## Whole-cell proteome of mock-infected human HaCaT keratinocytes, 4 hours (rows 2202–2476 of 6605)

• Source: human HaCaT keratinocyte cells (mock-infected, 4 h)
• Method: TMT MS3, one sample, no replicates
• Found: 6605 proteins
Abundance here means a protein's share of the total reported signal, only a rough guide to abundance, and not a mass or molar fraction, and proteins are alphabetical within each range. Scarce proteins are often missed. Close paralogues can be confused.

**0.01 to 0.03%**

| Symbol | Protein id | Protein |
| --- | --- | --- |
| AAMP | Q13685 | Angio-associated migratory cell protein |
| AARS2 | Q5JTZ9 | Alanine--tRNA ligase, mitochondrial |
| ABRAXAS2 | Q15018 | BRISC complex subunit Abraxas 2 |
| ACAT2 | Q9BWD1 | Acetyl-CoA acetyltransferase, cytosolic |
| ACBD5 | Q5T8D3 | Acyl-CoA-binding domain-containing protein 5 |
| ACO1 | P21399 | Cytoplasmic aconitate hydratase |
| ACOX1 | Q15067 | Peroxisomal acyl-coenzyme A oxidase 1 |
| ACP1 | P24666 | Low molecular weight phosphotyrosine protein phosphatase |
| ACTL6A | O96019 | Actin-like protein 6A |
| AFF4 | Q9UHB7 | AF4/FMR2 family member 4 |
| AGO2 | Q9UKV8 | Protein argonaute-2 |
| AK3 | Q9UIJ7 | GTP:AMP phosphotransferase AK3, mitochondrial |
| ALDH1B1 | P30837 | Aldehyde dehydrogenase X, mitochondrial |
| ALDH2 | P05091 | Aldehyde dehydrogenase, mitochondrial |
| ALG2 | Q9H553 | Alpha-1,3/1,6-mannosyltransferase ALG2 |
| ANKMY2 | Q8IV38 | Ankyrin repeat and MYND domain-containing protein 2 |
| ANPEP | P15144 | Aminopeptidase N |
| APLP2 | Q06481 | Amyloid beta precursor like protein 2 |
| ARFGEF2 | Q9Y6D5 | Brefeldin A-inhibited guanine nucleotide-exchange protein 2 |
| ARHGAP23 | Q9P227 | Rho GTPase-activating protein 23 |
| ARID2 | Q68CP9 | AT-rich interactive domain-containing protein 2 |
| ARIH1 | Q9Y4X5 | E3 ubiquitin-protein ligase ARIH1 |
| ARMC6 | Q6NXE6 | Armadillo repeat-containing protein 6 |
| ARPC5L | Q9BPX5 | Actin-related protein 2/3 complex subunit 5-like protein |
| ATP2C1 | P98194 | Calcium-transporting ATPase type 2C member 1 |
| ATP5ME | P56385 | ATP synthase F(0) complex subunit e, mitochondrial |
| ATP6V0A1 | Q93050 | V-type proton ATPase 116 kDa subunit a 1 |
| ATP6V1B1 | P15313 | V-type proton ATPase subunit B, kidney isoform |
| ATP6V1D | Q9Y5K8 | V-type proton ATPase subunit D |
| BCL10 | O95999 | B-cell lymphoma/leukemia 10 |
| BCR | P11274 | Breakpoint cluster region protein |
| BRAP | Q7Z569 | BRCA1-associated protein |
| BRCC3 | P46736 | Lys-63-specific deubiquitinase BRCC36 |
| BRD3 | Q15059 | Bromodomain-containing protein 3 |
| BROX | Q5VW32 | BRO1 domain-containing protein BROX |
| BUD31 | P41223 | Protein BUD31 homolog |
| CALU | O43852 | Calumenin |
| CAPZA2 | P47755 | F-actin-capping protein subunit alpha-2 |
| CARM1 | Q86X55 | Histone-arginine methyltransferase CARM1 |
| CBFB | Q13951 | Core-binding factor subunit beta |
| CD2BP2 | O95400 | CD2 antigen cytoplasmic tail-binding protein 2 |
| CDCA8 | Q53HL2 | Borealin |
| CDK5 | Q00535 | Cyclin-dependent kinase 5 |
| CDYL | Q9Y232 | Chromodomain Y-like protein |
| CEP43 | O95684 | Centrosomal protein 43 |
| CERT1 | Q9Y5P4 | Ceramide transfer protein |
| CGAS | Q8N884 | Cyclic GMP-AMP synthase |
| CHID1 | Q9BWS9 | Chitinase domain-containing protein 1 |
| CLINT1 | Q14677 | Clathrin interactor 1 |
| CLPTM1 | O96005 | Putative lipid scramblase CLPTM1 |
| CLTA | P09496 | Clathrin light chain A |
| CNBP | P62633 | CCHC-type zinc finger nucleic acid binding protein |
| CNTN1 | Q12860 | Contactin-1 |
| COL12A1 | Q99715 | Collagen alpha-1(XII) chain |
| CRABP2 | P29373 | Cellular retinoic acid-binding protein 2 |
| CREBBP | Q92793 | CREB-binding protein |
| CTBP2 | P56545 | C-terminal-binding protein 2 |
| CTDSPL2 | Q05D32 | CTD small phosphatase-like protein 2 |
| CYRIB | Q9NUQ9 | CYFIP-related Rac1 interactor B |
| DCAF1 | Q9Y4B6 | DDB1- and CUL4-associated factor 1 |
| DCTD | P32321 | Deoxycytidylate deaminase |
| DDOST | P39656 | Dolichyl-diphosphooligosaccharide--protein glycosyltransferase 48 kDa subunit |
| DDR1 | Q08345 | Epithelial discoidin domain-containing receptor 1 |
| DFFA | O00273 | DNA fragmentation factor subunit alpha |
| DGKZ | Q13574 | Diacylglycerol kinase zeta |
| DNAJB4 | Q9UDY4 | DnaJ homolog subfamily B member 4 |
| DNAJC19 | Q96DA6 | Mitochondrial import inner membrane translocase subunit TIM14 |
| DPCD | Q9BVM2 | Protein DPCD |
| DPYSL3 | Q14195 | Dihydropyrimidinase-related protein 3 |
| DYNC2H1 | Q8NCM8 | Cytoplasmic dynein 2 heavy chain 1 |
| EARS2 | Q5JPH6 | Nondiscriminating glutamyl-tRNA synthetase EARS2, mitochondrial |
| ECM1 | Q16610 | Extracellular matrix protein 1 |
| EIF2B4 | Q9UI10 | Translation initiation factor eIF2B subunit delta |
| EIF4E2 | O60573 | Eukaryotic translation initiation factor 4E type 2 |
| ERCC3 | P19447 | General transcription and DNA repair factor IIH helicase/translocase subunit XPB |
| ERCC5 | P28715 | DNA excision repair protein ERCC-5 |
| ESRP2 | Q9H6T0 | Epithelial splicing regulatory protein 2 |
| F3 | P13726 | Tissue factor |
| FAHD2A | Q96GK7 | Oxaloacetate tautomerase FAHD2A, mitochondrial |
| FAM136A | Q96C01 | Protein FAM136A |
| FAM98A | Q8NCA5 | Protein FAM98A |
| FAU | P62861 | Ubiquitin-like FUBI-ribosomal protein eS30 fusion protein |
| FBXL18 | Q96ME1 | F-box/LRR-repeat protein 18 |
| FBXO22 | Q8NEZ5 | F-box only protein 22 |
| FNBP4 | Q8N3X1 | Formin-binding protein 4 |
| GALNT3 | Q14435 | Polypeptide N-acetylgalactosaminyltransferase 3 |
| GLE1 | Q53GS7 | mRNA export factor GLE1 |
| GLYR1 | Q49A26 | Cytokine-like nuclear factor N-PAC |
| GNPAT | O15228 | Dihydroxyacetone phosphate acyltransferase |
| GOLGA1 | Q92805 | Golgin subfamily A member 1 |
| GTF3C3 | Q9Y5Q9 | General transcription factor 3C polypeptide 3 |
| GTF3C5 | Q9Y5Q8 | General transcription factor 3C polypeptide 5 |
| H2AC18 | Q6FI13 | Histone H2A type 2-A |
| HAGH | Q16775 | Hydroxyacylglutathione hydrolase, mitochondrial |
| HERC4 | Q5GLZ8 | Probable E3 ubiquitin-protein ligase HERC4 |
| HEXB | P07686 | Beta-hexosaminidase subunit beta |
| HMBS | P08397 | Porphobilinogen deaminase |
| HNRNPLL | Q8WVV9 | Heterogeneous nuclear ribonucleoprotein L-like |
| HPS3 | Q969F9 | BLOC-2 complex member HPS3 |
| IFIT5 | Q13325 | Interferon-induced protein with tetratricopeptide repeats 5 |
| IGF1R | P08069 | Insulin-like growth factor 1 receptor |
| IMPDH1 | P20839 | Inosine-5'-monophosphate dehydrogenase 1 |
| INCENP | Q9NQS7 | Inner centromere protein |
| INTS14 | Q96SY0 | Integrator complex subunit 14 |
| ITPRID2 | P28290 | Protein ITPRID2 |
| ITSN2 | Q9NZM3 | Intersectin-2 |
| KCMF1 | Q9P0J7 | E3 ubiquitin-protein ligase KCMF1 |
| KIF21A | Q7Z4S6 | Kinesin-like protein KIF21A |
| KIN | O60870 | DNA/RNA-binding protein KIN17 |
| KLC4 | Q9NSK0 | Kinesin light chain 4 |
| KPNA4 | O00629 | Importin subunit alpha-3 |
| KRI1 | Q8N9T8 | Protein KRI1 homolog |
| KRR1 | Q13601 | KRR1 small subunit processome component homolog |
| L2HGDH | Q9H9P8 | L-2-hydroxyglutarate dehydrogenase, mitochondrial |
| LAMTOR5 | O43504 | Ragulator complex protein LAMTOR5 |
| LANCL2 | Q9NS86 | LanC-like protein 2 |
| LBR | Q14739 | Delta(14)-sterol reductase LBR |
| LIMD1 | Q9UGP4 | LIM domain-containing protein 1 |
| LLGL2 | Q6P1M3 | LLGL scribble cell polarity complex component 2 |
| LPP | Q93052 | Lipoma-preferred partner |
| LRP1 | Q07954 | Prolow-density lipoprotein receptor-related protein 1 |
| LRRC57 | Q8N9N7 | Leucine-rich repeat-containing protein 57 |
| LRRFIP2 | Q9Y608 | Leucine-rich repeat flightless-interacting protein 2 |
| LSG1 | Q9H089 | Large subunit GTPase 1 homolog |
| LZTFL1 | Q9NQ48 | Leucine zipper transcription factor-like protein 1 |
| MACROH2A2 | Q9P0M6 | Core histone macro-H2A.2 |
| MAN2A1 | Q16706 | Alpha-mannosidase 2 |
| MAP1S | Q66K74 | Microtubule-associated protein 1S |
| MAP3K20 | Q9NYL2 | Mitogen-activated protein kinase kinase kinase 20 |
| MAPK3 | P27361 | Mitogen-activated protein kinase 3 |
| MAT2B | Q9NZL9 | Methionine adenosyltransferase 2 subunit beta |
| MBNL1 | Q9NR56 | Muscleblind-like protein 1 |
| MCM10 | Q7L590 | Protein MCM10 homolog |
| MCM3AP | O60318 | Germinal-center associated nuclear protein |
| METTL13 | Q8N6R0 | eEF1A lysine and N-terminal methyltransferase |
| METTL3 | Q86U44 | N(6)-adenosine-methyltransferase catalytic subunit METTL3 |
| MICAL3 | Q7RTP6 | [F-actin]-monooxygenase MICAL3 |
| MIX23 | Q4VC31 | Protein MIX23 |
| MLH1 | P40692 | DNA mismatch repair protein Mlh1 |
| MOCS3 | O95396 | Adenylyltransferase and sulfurtransferase MOCS3 |
| MORF4L2 | Q15014 | Mortality factor 4-like protein 2 |
| MRPL40 | Q9NQ50 | Large ribosomal subunit protein mL40 |
| MRPL47 | Q9HD33 | Large ribosomal subunit protein uL29m |
| MRPS23 | Q9Y3D9 | Small ribosomal subunit protein mS23 |
| MRPS31 | Q92665 | Small ribosomal subunit protein mS31 |
| MRTFB | Q9ULH7 | Myocardin-related transcription factor B |
| MTHFD2 | P13995 | Bifunctional methylenetetrahydrofolate dehydrogenase/cyclohydrolase, mitochondrial |
| MTMR6 | Q9Y217 | Phosphatidylinositol-3,5-bisphosphate 3-phosphatase MTMR6 |
| MVD | P53602 | Diphosphomevalonate decarboxylase |
| NBN | O60934 | Nibrin |
| NCAPG2 | Q86XI2 | Condensin-2 complex subunit G2 |
| NCK1 | P16333 | SH2/SH3 adapter protein NCK1 |
| NCOA7 | Q8NI08 | Nuclear receptor coactivator 7 |
| NCOR2 | Q9Y618 | Nuclear receptor corepressor 2 |
| NDC1 | Q9BTX1 | Nucleoporin NDC1 |
| NDUFA10 | O95299 | NADH dehydrogenase [ubiquinone] 1 alpha subcomplex subunit 10, mitochondrial |
| NEDD1 | Q8NHV4 | Protein NEDD1 |
| NEDD4L | Q96PU5 | E3 ubiquitin-protein ligase NEDD4-like |
| NELFE | P18615 | Negative elongation factor E |
| NIPSNAP3A | Q9UFN0 | Protein NipSnap homolog 3A |
| NLN | Q9BYT8 | Neurolysin, mitochondrial |
| NPAT | Q14207 | Protein NPAT |
| NSD2 | O96028 | Histone-lysine N-methyltransferase NSD2 |
| NSD3 | Q9BZ95 | Histone-lysine N-methyltransferase NSD3 |
| NUCB2 | P80303 | Nucleobindin-2 |
| NUDCD1 | Q96RS6 | NudC domain-containing protein 1 |
| NUDT21 | O43809 | Cleavage and polyadenylation specificity factor subunit 5 |
| NUF2 | Q9BZD4 | Kinetochore protein Nuf2 |
| NUP85 | Q9BW27 | Nuclear pore complex protein Nup85 |
| NXN | Q6DKJ4 | Nucleoredoxin |
| OGFR | Q9NZT2 | Opioid growth factor receptor |
| OTUD4 | Q01804 | OTU domain-containing protein 4 |
| P4HA2 | O15460 | Prolyl 4-hydroxylase subunit alpha-2 |
| PALM2AKAP2 | Q9Y2D5 | PALM2-AKAP2 fusion protein |
| PARP14 | Q460N5 | Protein mono-ADP-ribosyltransferase PARP14 |
| PBDC1 | Q9BVG4 | Protein PBDC1 |
| PCID2 | Q5JVF3 | PCI domain-containing protein 2 |
| PCYOX1 | Q9UHG3 | Prenylcysteine oxidase 1 |
| PDCL | Q13371 | Phosducin-like protein |
| PDE4DIP | Q5VU43 | Myomegalin |
| PEX1 | O43933 | Peroxisomal ATPase PEX1 |
| PHF6 | Q8IWS0 | PHD finger protein 6 |
| PHKB | Q93100 | Phosphorylase b kinase regulatory subunit beta |
| PIR | O00625 | Pirin |
| PLCG1 | P19174 | 1-phosphatidylinositol 4,5-bisphosphate phosphodiesterase gamma-1 |
| PLD1 | Q13393 | Phospholipase D1 |
| PLEKHG3 | A1L390 | Pleckstrin homology domain-containing family G member 3 |
| POF1B | Q8WVV4 | Protein POF1B |
| POFUT1 | Q9H488 | GDP-fucose protein O-fucosyltransferase 1 |
| PPAN | Q9NQ55 | Suppressor of SWI4 1 homolog |
| PPIE | Q9UNP9 | Peptidyl-prolyl cis-trans isomerase E |
| PPP1CC | P36873 | Serine/threonine-protein phosphatase PP1-gamma catalytic subunit |
| PPP1R7 | Q15435 | Protein phosphatase 1 regulatory subunit 7 |
| PRPF38B | Q5VTL8 | Pre-mRNA-splicing factor 38B |
| PRRC1 | Q96M27 | Protein PRRC1 |
| PSMA2 | P25787 | Proteasome subunit alpha type-2 |
| PTGES2 | Q9H7Z7 | Prostaglandin E synthase 2 |
| PTK2B | Q14289 | Protein-tyrosine kinase 2-beta |
| PTK7 | Q13308 | Inactive tyrosine-protein kinase 7 |
| PURA | Q00577 | Transcriptional activator protein Pur-alpha |
| RAB6A | P20340 | Ras-related protein Rab-6A |
| RALA | P11233 | Ras-related protein Ral-A |
| RBL1 | P28749 | Retinoblastoma-like protein 1 |
| RETSAT | Q6NUM9 | All-trans-retinol 13,14-reductase |
| RNF113A | O15541 | E3 ubiquitin-protein ligase RNF113A |
| RPF1 | Q9H9Y2 | Ribosome production factor 1 |
| RPS28 | P62857 | Small ribosomal subunit protein eS28 |
| RTCA | O00442 | RNA 3'-terminal phosphate cyclase |
| RXRA | P19793 | Retinoic acid receptor RXR-alpha |
| RXRB | P28702 | Retinoic acid receptor RXR-beta |
| SAMM50 | Q9Y512 | Sorting and assembly machinery component 50 homolog |
| SCYL2 | Q6P3W7 | SCY1-like protein 2 |
| SDC4 | P31431 | Syndecan-4 |
| SEC13 | P55735 | Protein SEC13 homolog |
| SEC24B | O95487 | Protein transport protein Sec24B |
| SEC62 | Q99442 | Translocation protein SEC62 |
| SERF2 | P84101 | Small EDRK-rich factor 2 |
| SF3A2 | Q15428 | Splicing factor 3A subunit 2 |
| SGO2 | Q562F6 | Shugoshin 2 |
| SH3BGRL3 | Q9H299 | SH3 domain-binding glutamic acid-rich-like protein 3 |
| SH3GLB1 | Q9Y371 | Endophilin-B1 |
| SHMT1 | P34896 | Serine hydroxymethyltransferase, cytosolic |
| SKIC8 | Q9GZS3 | Superkiller complex protein 8 |
| SLC25A22 | Q9H936 | Mitochondrial glutamate carrier 1 |
| SLC27A4 | Q6P1M0 | Long-chain fatty acid transport protein 4 |
| SNRPE | P62304 | Small nuclear ribonucleoprotein E |
| SNTB2 | Q13425 | Beta-2-syntrophin |
| SQLE | Q14534 | Squalene monooxygenase |
| SQOR | Q9Y6N5 | Sulfide:quinone oxidoreductase, mitochondrial |
| SRSF11 | Q05519 | Serine/arginine-rich splicing factor 11 |
| SRSF2 | Q01130 | Serine/arginine-rich splicing factor 2 |
| SRSF3 | P84103 | Serine/arginine-rich splicing factor 3 |
| SSH3 | Q8TE77 | Protein phosphatase Slingshot homolog 3 |
| STARD13 | Q9Y3M8 | StAR-related lipid transfer protein 13 |
| STAT6 | P42226 | Signal transducer and activator of transcription 6 |
| STRBP | Q96SI9 | Spermatid perinuclear RNA-binding protein |
| STX5 | Q13190 | Syntaxin-5 |
| SUCLG1 | P53597 | Succinate--CoA ligase [ADP/GDP-forming] subunit alpha, mitochondrial |
| SUGP1 | Q8IWZ8 | SURP and G-patch domain-containing protein 1 |
| TAF6 | P49848 | Transcription initiation factor TFIID subunit 6 |
| TANC1 | Q9C0D5 | Protein TANC1 |
| TARDBP | Q13148 | TAR DNA-binding protein 43 |
| TBCB | Q99426 | Tubulin-folding cofactor B |
| TBCD | Q9BTW9 | Tubulin-specific chaperone D |
| TEX10 | Q9NXF1 | Testis-expressed protein 10 |
| THOC5 | Q13769 | THO complex subunit 5 |
| THUMPD1 | Q9NXG2 | THUMP domain-containing protein 1 |
| THUMPD3 | Q9BV44 | tRNA (guanine(6)-N(2))-methyltransferase THUMP3 |
| TMF1 | P82094 | TATA element modulatory factor |
| TNRC6B | Q9UPQ9 | Trinucleotide repeat-containing gene 6B protein |
| TPRN | Q4KMQ1 | Taperin |
| TRA2B | P62995 | Transformer-2 protein homolog beta |
| TRAFD1 | O14545 | TRAF-type zinc finger domain-containing protein 1 |
| TRIM24 | O15164 | Transcription intermediary factor 1-alpha |
| TRMT1 | Q9NXH9 | tRNA (guanine(26)-N(2))-dimethyltransferase |
| TRMT112 | Q9UI30 | Multifunctional methyltransferase subunit TRM112-like protein |
| UBXN1 | Q04323 | UBX domain-containing protein 1 |
| UPF3B | Q9BZI7 | Regulator of nonsense transcripts 3B |
| URGCP | Q8TCY9 | Up-regulator of cell proliferation |
| USP36 | Q9P275 | Ubiquitin carboxyl-terminal hydrolase 36 |
| UTP15 | Q8TED0 | U3 small nucleolar RNA-associated protein 15 homolog |
| VCPIP1 | Q96JH7 | Deubiquitinating protein VCPIP1 |
| WASL | O00401 | Actin nucleation-promoting factor WASL |
| WDR74 | Q6RFH5 | WD repeat-containing protein 74 |
| WDR89 | Q96FK6 | WD repeat-containing protein 89 |
| WTAP | Q15007 | Pre-mRNA-splicing regulator WTAP |
| XPO7 | Q9UIA9 | Exportin-7 |
| YAP1 | P46937 | Transcriptional coactivator YAP1 |
| YTHDC1 | Q96MU7 | YTH domain-containing protein 1 |
| ZC3HC1 | Q86WB0 | Zinc finger C3HC-type protein 1 |
| ZDHHC5 | Q9C0B5 | Palmitoyltransferase ZDHHC5 |
| ZMYM4 | Q5VZL5 | Zinc finger MYM-type protein 4 |
| ZNF280D | Q6N043 | Zinc finger protein 280D |
| ZNF318 | Q5VUA4 | Zinc finger protein 318 |
| ZNRD2 | O60232 | Protein ZNRD2 |